# Rattus norvegicus Suox (Sulfite oxidase, mitochondrial)

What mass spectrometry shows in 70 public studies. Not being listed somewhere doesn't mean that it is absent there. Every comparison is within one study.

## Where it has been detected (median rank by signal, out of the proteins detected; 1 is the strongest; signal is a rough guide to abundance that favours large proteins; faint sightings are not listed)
liver [no. 240 of 3000 (14 studies, middle half 210 to 310)]
kidney tubules [no. 350 of 5900 (1 study)]
kidney [no. 370 of 4000 (6 studies, 280 to 400)]
glomerulus [no. 520 of 6200 (1 study)]
INS-1 cells [no. 480 of 5000 (1 study)]
left ventricle [no. 630 of 5400 (1 study)]
right atrium [no. 700 of 5700 (1 study)]
left atrium [no. 730 of 5600 (1 study)]
right ventricle [no. 570 of 3200 (2 studies, 570 to 580)]
primary hepatocytes [no. 620 of 2200 (1 study)]
heart left ventricle [no. 820 of 3300 (4 studies, 620 to 1100)]
INS-1 832/13 cells [no. 900 of 3200 (1 study)]
heart ventricle [no. 750 of 2100 (1 study)]
INS-1E cells [no. 1300 of 6300 (2 studies, 1200 to 1400)]
heart [no. 820 of 2100 (12 studies, middle half 580 to 940)]
atrial cardiomyocytes [no. 1300 of 4400 (1 study)]
submandibular gland [no. 1400 of 4700 (1 study)]
bone marrow mesenchymal stromal cells [no. 2100 of 7300 (1 study)]
visual cortex [no. 1100 of 1900 (1 study)]
cardiomyocytes [no. 1800 of 4700 (2 studies, 1600 to 2100)]
prostate [no. 1800 of 3900 (1 study)]
skeletal muscle [no. 1500 of 2600 (2 studies, 1100 to 2000)]
brain [no. 1700 of 2800 (3 studies, 1600 to 2200)]
trigeminal ganglion [no. 2200 of 4800 (1 study)]
R28 cells [no. 2100 of 4200 (1 study)]
lung [no. 2400 of 5100 (3 studies, 1500 to 2400)]
nucleus accumbens [no. 2600 of 5900 (2 studies, 2200 to 3100)]
cultured neuronal cells [no. 2700 of 6300 (1 study)]
PC12 cells [no. 2200 of 3700 (2 studies, 1900 to 2400)]
medial prefrontal cortex [no. 2400 of 4500 (1 study)]
RCS cells [no. 2100 of 3400 (1 study)]
testis [no. 2000 of 2900 (3 studies, 1800 to 3500)]
hippocampus [no. 2700 of 5200 (6 studies, 2300 to 3800)]
lateral septum [no. 2400 of 3800 (1 study)]
spinal cord [no. 2900 of 5500 (4 studies, 2000 to 4600)]
frontal cortex [no. 3200 of 5800 (2 studies, 2000 to 4400)]
neurointermediate lobe of pituitary [no. 3700 of 7400 (2 studies, 2900 to 4500)]

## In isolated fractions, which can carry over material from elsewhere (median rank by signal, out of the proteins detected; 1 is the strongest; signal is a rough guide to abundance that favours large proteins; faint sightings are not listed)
juxtamedullary renal cortex, depleted of abundant proteins [no. 210 of 1500 (1 study)]
outer renal cortex, depleted of abundant proteins [no. 210 of 1500 (1 study)]
liver, microsomes [no. 470 of 5400 (1 study)]
primary hepatocytes, culture medium [no. 200 of 720 (1 study)]
INS-1E cells, membranes [no. 850 of 9300 (1 study)]
INS-1E cells, nucleus [no. 2500 of 9300 (1 study)]

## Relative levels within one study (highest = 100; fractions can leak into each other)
liver 100, kidney 53, heart 29, skeletal muscle 5, down to spleen 1
kidney 100, skeletal muscle 8, lung 7, testis 4
fractions of INS-1E cells: membranes 100, whole 67, nucleus 31, cytoplasm 2

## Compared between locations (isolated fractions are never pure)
Rattus norvegicus; brain vs liver: 9.9-fold lower (n=3)
Rattus norvegicus INS-1E cells; cytoplasm vs total lysate: 36-fold lower (n=3)
Rattus norvegicus INS-1E cells; nucleus vs total lysate: 2.3-fold lower (n=3)
Rattus norvegicus; kidney vs lung: 18-fold higher (n=8, technical repeats)
Rattus norvegicus; kidney vs liver: 1.5-fold lower (n=3)
Rattus norvegicus; tubules vs glomeruli, after ex vivo perifusion: 2.1-fold higher (n=3)
Rattus norvegicus; liver vs brain: 23-fold higher (n=8, technical repeats)
Rattus norvegicus; lung vs kidney: 16-fold lower (n=4)
Rattus norvegicus; skeletal muscle vs liver, both fresh frozen: 9.6-fold lower (n=4)
Rattus norvegicus; skeletal muscle vs heart: 4.3-fold lower (n=8, technical repeats)
Rattus norvegicus; leg muscle vs kidney: 11-fold lower (n=4)
Rattus norvegicus; testis vs liver, both fresh frozen: 25-fold lower (n=4)
Rattus norvegicus; testis vs kidney: 24-fold lower (n=4)
Rattus norvegicus; testis vs liver: 11-fold lower (n=3)